# PE 32:2

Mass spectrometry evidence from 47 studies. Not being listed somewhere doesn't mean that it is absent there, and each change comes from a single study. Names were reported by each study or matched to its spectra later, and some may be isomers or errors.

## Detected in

- liver (Mus musculus)  7 studies
- blood plasma (Homo sapiens)  3 studies
- sciatic nerve (Mus musculus)  3 studies
- head (Drosophila melanogaster)  2 studies
- Huh-7 Lok cells (Homo sapiens)  2 studies
- kidney (Mus musculus)  2 studies
- blood plasma (Mus musculus)  2 studies
- skeletal muscle (Mus musculus)  2 studies
- eggs (Aedes albopictus)  1 study
- leaf (Arabidopsis thaliana)  1 study
- root (Arabidopsis thaliana)  1 study
- blood serum (Homo sapiens)  1 study
- white adipose tissue (Homo sapiens)  1 study
- Huh7 cells (Homo sapiens)  1 study
- GSC 8-11 cells (Homo sapiens)  1 study
- pancreatic cyst fluid (Homo sapiens)  1 study
- skeletal muscle (Homo sapiens)  1 study
- muscle (Homo sapiens)  1 study
- BT-549 cells (Homo sapiens)  1 study
- prostate (Homo sapiens)  1 study
- 22Rv1 cells (Homo sapiens)  1 study
- hepatocytes (Homo sapiens)  1 study
- umbilical cord blood plasma (Homo sapiens)  1 study
- cord blood plasma (Homo sapiens)  1 study
- brain organoids (Homo sapiens)  1 study
- eye (Mus musculus)  1 study
- feces (Mus musculus)  1 study
- retina (Mus musculus)  1 study
- dorsal root ganglion (Mus musculus)  1 study
- macrophages (Mus musculus)  1 study
- epididymal adipose tissue (Mus musculus)  1 study
- blood serum (Mus musculus)  1 study
- CH12 cells (Mus musculus)  1 study
- brain (Mus musculus)  1 study
- spinal cord (Mus musculus)  1 study
- lung (Mus musculus)  1 study
- mPDAC1 cells (Mus musculus)  1 study
- pancreatic cancer cells (Mus musculus)  1 study
- blood plasma (Rattus norvegicus)  1 study
- supraspinatus muscle (Rattus norvegicus)  1 study
- distal colon (Rattus norvegicus)  1 study
- colon (Rattus norvegicus)  1 study
- intestinal neoplasm (Rattus norvegicus)  1 study
- cultured cells (Saccharomyces cerevisiae)  1 study
- cultured cells (Trypanosoma brucei brucei)  1 study

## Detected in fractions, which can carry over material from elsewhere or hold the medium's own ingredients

- skeletal muscle, mitochondria (Mus musculus)  1 study

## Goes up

- delivery vs first trimester, in maternal blood plasma from pregnant women: 3.2-fold (n=56)
- delivery vs first trimester, in plasma of pregnant women: 1.6-fold (n=44)
- lauric acid-rich diet vs normal chow, both with vehicle, in plasma of female mice with experimental autoimmune encephalomyelitis: 7.4-fold (n=9)
- deoxycholic acid in drinking water vs plain water, both on high-fat diet, in serum of adult male C57BL/6 mice: 1.8-fold (n=11)
- Fads2 knockout vs wild type, in liver of 8-10 week old male C57BL/6J mice: 2.1-fold (n=3)
- lipid-depleted vs lipid-replete serum, in RPMI, in KrasG12D; Trp53-null mouse pancreatic ductal adenocarcinoma cells (mPDAC1) cultured in RPMI-1640: 9-fold (n=3)
- lipid-depleted vs lipid-replete serum, in TIFM, in KrasG12D; Trp53-null mouse pancreatic ductal adenocarcinoma cells (mPDAC1) cultured in TIFM: 15-fold (n=3)
- lipid-depleted vs lipid-replete serum, in TIFM + arginine, in KrasG12D; Trp53-null mouse pancreatic ductal adenocarcinoma cells (mPDAC1) cultured in TIFM supplemented with 1.149 mM arginine: 6.4-fold (n=3)
- high cholesterol/high fat diet vs normal diet, both wild type, in thioglycollate-elicited peritoneal macrophages of male mice: 2.3-fold (n=9)
- high cholesterol/high fat diet vs normal diet, both Ldlr knockout, in thioglycollate-elicited peritoneal macrophages of male mice: 2.3-fold (n=9)
- Cre-positive (Myrf loss) vs Cre-negative, 12 weeks after tamoxifen, in spinal cord of Plp1-iCKO-Myrf mice: 2.9-fold (n=5)
- 30 days after rotator cuff tear vs before tear, in left supraspinatus muscle of rats: 3-fold (n=5)

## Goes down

- high-fat diet vs chow diet, both with plain water, in serum of adult male C57BL/6 mice: 2.7-fold (n=11)
- fish oil vs no fish oil, both with AOM, in colon of rats: 2.3-fold (n=3)
- pSymA deletion vs wild type, in intracellular metabolites of Sinorhizobium meliloti Rm2011 cells grown in M9 minimal medium with sucrose: 1.5-fold (n=5)
- esophageal adenocarcinoma vs healthy normal esophagus, in esophageal biopsy tissue from patients: 4.1-fold (n=10)
- fatty acid-enriched medium vs untreated, in cultured primary human hepatocytes: 2.6-fold (n=4)
- aged (112 weeks) vs young (8 weeks), in liver of male C57BL/6J mice: 1.5-fold (n=5)
- high-fat diet vs control diet after lactation, control diet from mother and during lactation, in liver of adult male C57BL/6JRcc mice: 2.1-fold (n=3)
- alpha-eleostearic acid (50 uM, 24 h) vs vehicle, in RPMI, in mouse pancreatic ductal adenocarcinoma mPDAC1 cells cultured in RPMI: 1.5-fold (n=3)
- alpha-eleostearic acid (50 uM, 24 h) vs vehicle, in TIFM plus arginine, in mouse pancreatic ductal adenocarcinoma mPDAC1 cells cultured in TIFM supplemented with arginine (1.149 mM): 1.7-fold (n=3)
- tung oil-BSA vs fatty acid-free BSA, cells in TIFM, in mouse mPDAC1 pancreatic cancer cells cultured in TIFM (tumor interstitial fluid medium): 1.5-fold (n=3)

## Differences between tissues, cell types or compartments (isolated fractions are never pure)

- cord blood vs first trimester maternal plasma, in Homo sapiens: 1.8-fold lower (n=44)